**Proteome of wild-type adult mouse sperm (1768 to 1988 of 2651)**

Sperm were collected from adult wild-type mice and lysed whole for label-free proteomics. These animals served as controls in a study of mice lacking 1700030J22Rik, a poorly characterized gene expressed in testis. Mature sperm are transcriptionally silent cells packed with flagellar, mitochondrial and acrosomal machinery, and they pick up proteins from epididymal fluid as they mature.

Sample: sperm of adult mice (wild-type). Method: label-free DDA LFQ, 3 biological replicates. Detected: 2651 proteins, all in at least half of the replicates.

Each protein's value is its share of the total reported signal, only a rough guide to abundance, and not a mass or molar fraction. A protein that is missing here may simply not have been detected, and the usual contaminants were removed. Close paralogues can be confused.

| gene name | accession | share (ppm) | detected in |
| --- | --- | --- | --- |
| Sec13 | Q9D1M0 | 33 | 3/3 |
| Sptbn1 | Q62261 | 33 | 3/3 |
| Enpp5 | Q9EQG7 | 33 | 3/3 |
| Cul2 | Q9D4H8 | 33 | 3/3 |
| Tcp11 | Q01755 | 33 | 3/3 |
| Ttr | P07309 | 33 | 3/3 |
| Nlrx1 | Q3TL44 | 33 | 3/3 |
| Cth | Q8VCN5 | 33 | 3/3 |
| Letmd1 | Q924L1 | 33 | 3/3 |
| Nme3 | Q9WV85 | 33 | 2/3 |
| Aimp2 | Q8R010 | 33 | 3/3 |
| Plaa | P27612 | 33 | 3/3 |
| Rdh14 | Q9ERI6 | 33 | 3/3 |
| Cd81 | P35762 | 33 | 2/3 |
| Myl9 | Q9CQ19 | 33 | 3/3 |
| Ano10 | Q8BH79 | 33 | 3/3 |
| Pdcd6ip | Q9WU78 | 33 | 3/3 |
| Arpc5 | Q9CPW4 | 33 | 2/3 |
| Pmm2 | Q9Z2M7 | 33 | 3/3 |
| Coq3 | Q8BMS4 | 32 | 3/3 |
| Capza2 | P47754 | 32 | 3/3 |
| Ccdc90b | Q8C3X2 | 32 | 3/3 |
| Mtx2 | O88441 | 32 | 3/3 |
| Spr | Q64105 | 32 | 3/3 |
| Eif3g | Q9Z1D1 | 32 | 3/3 |
| Numa1 | E9Q7G0 | 32 | 3/3 |
| Rnf213 | E9Q555 | 32 | 2/3 |
| Rnh1 | Q91VI7 | 32 | 3/3 |
| Usp15 | Q8R5H1 | 32 | 3/3 |
| Ropn1l | Q9EQ00 | 32 | 3/3 |
| Nomo1 | Q6GQT9 | 32 | 3/3 |
| Naca | P70670 | 32 | 3/3 |
| Odr4 | Q4PJX1 | 32 | 3/3 |
| Cmc1 | Q9CPZ8 | 32 | 3/3 |
| Copb1 | Q9JIF7 | 31 | 3/3 |
| Ranbp3 | Q9CT10 | 31 | 3/3 |
| Lrrc52 | Q5M8M9 | 31 | 3/3 |
| Atp13a4 | Q5XF90 | 31 | 3/3 |
| Cryl1 | Q99KP3 | 31 | 3/3 |
| Gcat | O88986 | 31 | 3/3 |
| Golm1 | Q91XA2 | 31 | 3/3 |
| Eri3 | Q8C460 | 31 | 3/3 |
| Rgn | Q64374 | 31 | 3/3 |
| Aldh1a7 | O35945 | 31 | 3/3 |
| Tlcd4 | Q8CGF5 | 31 | 3/3 |
| Cnpy3 | Q9DAU1 | 31 | 3/3 |
| Clic3 | Q9D7P7 | 31 | 3/3 |
| Ptges3 | Q9R0Q7 | 31 | 3/3 |
| Mecp2 | Q9Z2D6 | 31 | 3/3 |
| Uba3 | Q8C878 | 31 | 3/3 |
| Rpl19 | P84099 | 31 | 3/3 |
| Atp6v0d1 | P51863 | 31 | 3/3 |
| Foxred2 | Q3USW5 | 31 | 3/3 |
| Scfd1 | Q8BRF7 | 31 | 3/3 |
| Fuca1 | Q99LJ1 | 31 | 3/3 |
| Catspere | P0DP43 | 31 | 3/3 |
| Ap2s1 | P62743 | 31 | 3/3 |
| Lrg1 | Q91XL1 | 31 | 3/3 |
| Gsto2 | Q8K2Q2 | 30 | 3/3 |
| Dynlt1 | P51807 | 30 | 3/3 |
| Ranbp1 | P34022 | 30 | 3/3 |
| Prrc1 | Q3UPH1 | 30 | 3/3 |
| Derl1 | Q99J56 | 30 | 3/3 |
| 2200002J24Rik | Q9D807 | 30 | 3/3 |
| Ca5b | Q9QZA0 | 30 | 3/3 |
| Selenot | P62342 | 30 | 3/3 |
| Actr2 | P61161 | 30 | 3/3 |
| Gna11 | P21278 | 30 | 3/3 |
| Selenof | Q9ERR7 | 30 | 3/3 |
| Rps8 | P62242 | 30 | 3/3 |
| Odf1 | Q61999 | 30 | 3/3 |
| Apoc3 | P33622 | 30 | 3/3 |
| Pals2 | Q9JLB0 | 30 | 2/3 |
| Usp9x | P70398 | 30 | 3/3 |
| Rhoc | Q62159 | 30 | 3/3 |
| Cdc34 | Q8CFI2 | 30 | 3/3 |
| Itgb1 | P09055 | 30 | 3/3 |
| Cd151 | O35566 | 30 | 3/3 |
| Nup54 | Q8BTS4 | 30 | 3/3 |
| Dhx9 | O70133 | 30 | 3/3 |
| 1700034E13Rik | Q9D2T6 | 30 | 3/3 |
| Bckdk | O55028 | 30 | 3/3 |
| Cdh1 | P09803 | 30 | 3/3 |
| Gfus | P23591 | 30 | 3/3 |
| Akap12 | Q9WTQ5 | 30 | 3/3 |
| Gcdh | Q60759 | 30 | 3/3 |
| Otub1 | Q7TQI3 | 30 | 3/3 |
| Snx1 | Q9WV80 | 30 | 3/3 |
| Pnpt1 | Q8K1R3 | 30 | 3/3 |
| Poldip2 | Q91VA6 | 30 | 3/3 |
| Nup62 | Q63850 | 30 | 3/3 |
| Coro2a | Q8C0P5 | 29 | 3/3 |
| Farsa | Q8C0C7 | 29 | 3/3 |
| Serpine2 | Q07235 | 29 | 3/3 |
| Yipf6 | Q8BR70 | 29 | 2/3 |
| Yif1b | Q9CX30 | 29 | 3/3 |
| Coq6 | Q8R1S0 | 29 | 3/3 |
| Eif2s1 | Q6ZWX6 | 29 | 3/3 |
| Ogdhl | B2RXT3 | 29 | 3/3 |
| Kif5b | Q61768 | 29 | 3/3 |
| Adsl | P54822 | 29 | 3/3 |
| Ctnnb1 | Q02248 | 29 | 3/3 |
| Bcap29 | Q61334 | 29 | 3/3 |
| Nono | Q99K48 | 29 | 3/3 |
| Ccdc124 | Q9D8X2 | 29 | 3/3 |
| Ptrh2 | Q8R2Y8 | 29 | 3/3 |
| Catsper2 | A2ARP9 | 29 | 3/3 |
| Fgb | Q8K0E8 | 29 | 3/3 |
| Sumo1 | P63166 | 29 | 3/3 |
| Mroh8 | E9PYI4 | 29 | 3/3 |
| Cldn3 | Q9Z0G9 | 29 | 2/3 |
| Arpc3 | Q9JM76 | 29 | 3/3 |
| Serhl | Q9EPB5 | 29 | 3/3 |
| Sec23a | Q01405 | 28 | 3/3 |
| Btf3 | Q64152 | 28 | 3/3 |
| Ptgr1 | Q91YR9 | 28 | 3/3 |
| Catsperb | A2RTF1 | 28 | 3/3 |
| Creg1 | O88668 | 28 | 3/3 |
| Mcat | Q8R3F5 | 28 | 3/3 |
| Ces1c | P23953 | 28 | 3/3 |
| Bckdhb | Q6P3A8 | 28 | 3/3 |
| Snx2 | Q9CWK8 | 28 | 3/3 |
| Sec23ip | Q6NZC7 | 28 | 3/3 |
| Tspan6 | O70401 | 28 | 3/3 |
| Ddx39b/Ddx39a | Q9Z1N5 | 28 | 3/3 |
| Surf1 | P09925 | 28 | 3/3 |
| Ik | Q9Z1M8 | 28 | 3/3 |
| Tmem65 | Q4VAE3 | 28 | 3/3 |
| Snrpb2 | Q9CQI7 | 28 | 3/3 |
| Arl1 | P61211 | 28 | 3/3 |
| Nploc4 | P60670 | 28 | 3/3 |
| Trim28 | Q62318 | 28 | 3/3 |
| Stip1 | Q60864 | 28 | 3/3 |
| Rnase13 | Q5GAM7 | 28 | 3/3 |
| Tusc3 | Q8BTV1 | 28 | 3/3 |
| Mocs3 | A2BDX3 | 28 | 3/3 |
| Mospd2 | Q9CWP6 | 28 | 3/3 |
| Lrp2 | A2ARV4 | 28 | 3/3 |
| Cyp20a1 | Q8BKE6 | 28 | 3/3 |
| Gmpr2 | Q99L27 | 28 | 3/3 |
| Prss59 | Q9D9G7 | 27 | 3/3 |
| Capns1 | O88456 | 27 | 3/3 |
| Actn1 | Q7TPR4 | 27 | 3/3 |
| Tpd52l2 | Q9CYZ2 | 27 | 3/3 |
| Nudt19 | P11930 | 27 | 3/3 |
| Slc27a4 | Q91VE0 | 27 | 3/3 |
| Ube2k | P61087 | 27 | 3/3 |
| Hnrnpr | Q8VHM5 | 27 | 3/3 |
| Prune1 | Q8BIW1 | 27 | 3/3 |
| Abca14 | E9Q8F8 | 27 | 3/3 |
| Serinc3 | Q9QZI9 | 27 | 3/3 |
| Rpl27a | P14115 | 27 | 3/3 |
| Erlec1 | Q8VEH8 | 27 | 3/3 |
| Etf1 | Q8BWY3 | 27 | 3/3 |
| Prpf8 | Q99PV0 | 27 | 3/3 |
| Sirt2 | Q8VDQ8 | 27 | 3/3 |
| Atp11a | P98197 | 27 | 3/3 |
| Mcee | Q9D1I5 | 27 | 3/3 |
| Lancl2 | Q9JJK2 | 27 | 3/3 |
| Snrnp70 | Q62376 | 27 | 3/3 |
| Dpysl2 | O08553 | 26 | 3/3 |
| Abcb5 | B5X0E4 | 26 | 3/3 |
| Hk2 | O08528 | 26 | 3/3 |
| Ube3a | O08759 | 26 | 3/3 |
| Slc25a42 | Q8R0Y8 | 26 | 3/3 |
| Rpl36 | P47964 | 26 | 3/3 |
| Cyb5r1 | Q9DB73 | 26 | 3/3 |
| Stk39 | Q9Z1W9 | 26 | 3/3 |
| Rpl36a | P83882 | 26 | 3/3 |
| Mia3 | Q8BI84 | 26 | 3/3 |
| Acaca | Q5SWU9 | 26 | 3/3 |
| Spryd4 | Q91WK1 | 26 | 3/3 |
| Dnajb4 | Q9D832 | 26 | 3/3 |
| Txnl1 | Q8CDN6 | 26 | 3/3 |
| Eif3m | Q99JX4 | 26 | 3/3 |
| Tra2b | P62996 | 26 | 3/3 |
| Aldh3b2/Aldh3b3/Aldh3b1 | E9Q3E1 | 26 | 3/3 |
| Pex3 | Q9QXY9 | 26 | 2/3 |
| Mttp | O08601 | 26 | 3/3 |
| Slc30a7 | Q9JKN1 | 26 | 3/3 |
| Chkb | O55229 | 26 | 3/3 |
| Pgrmc2 | Q80UU9 | 26 | 2/3 |
| Pyroxd2 | Q3U4I7 | 26 | 3/3 |
| Rpl35 | Q6ZWV7 | 26 | 3/3 |
| Enpp1 | P06802 | 26 | 3/3 |
| Picalm | Q7M6Y3 | 26 | 3/3 |
| Blvra | Q9CY64 | 26 | 3/3 |
| Tk2 | Q9R088 | 26 | 3/3 |
| Ufm1 | P61961 | 26 | 3/3 |
| Napg | Q9CWZ7 | 25 | 3/3 |
| Eif3h | Q91WK2 | 25 | 3/3 |
| Vkorc1l1 | Q6TEK5 | 25 | 3/3 |
| Tmem222 | Q8BVA2 | 25 | 2/3 |
| Coro1a | O89053 | 25 | 3/3 |
| Flnb | Q80X90 | 25 | 3/3 |
| Hsdl1 | Q8BTX9 | 25 | 3/3 |
| Txndc16 | Q7TN22 | 25 | 3/3 |
| Tspan8 | Q8R3G9 | 25 | 3/3 |
| Glt1d1 | A4FUP9 | 25 | 3/3 |
| Clpx | Q9JHS4 | 25 | 3/3 |
| Adk | P55264 | 25 | 3/3 |
| Dnaja3 | Q99M87 | 25 | 3/3 |
| Chchd5 | Q9CQP3 | 25 | 3/3 |
| Cfap20 | Q8BTU1 | 25 | 3/3 |
| Capn1 | O35350 | 25 | 3/3 |
| Coa3 | Q9D2R6 | 25 | 3/3 |
| Tomm6 | Q9CQN3 | 25 | 3/3 |
| Mrpl48 | Q8JZS9 | 25 | 3/3 |
| Ilf2 | Q9CXY6 | 25 | 3/3 |
| Pfn2 | Q9JJV2 | 24 | 3/3 |
| Hddc2 | Q3SXD3 | 24 | 3/3 |
| Smcp | P15265 | 24 | 3/3 |
| Dnai1 | Q8C0M8 | 24 | 3/3 |
| Arl6ip5 | Q8R5J9 | 24 | 3/3 |
| Eftud2 | O08810 | 24 | 3/3 |
| Khsrp | Q3U0V1 | 24 | 2/3 |
| Cd9 | P40240 | 24 | 3/3 |
| Eea1 | Q8BL66 | 24 | 2/3 |
| Mapre1 | Q61166 | 24 | 3/3 |
| Mars1 | Q68FL6 | 24 | 3/3 |
| Chid1 | Q922Q9 | 24 | 3/3 |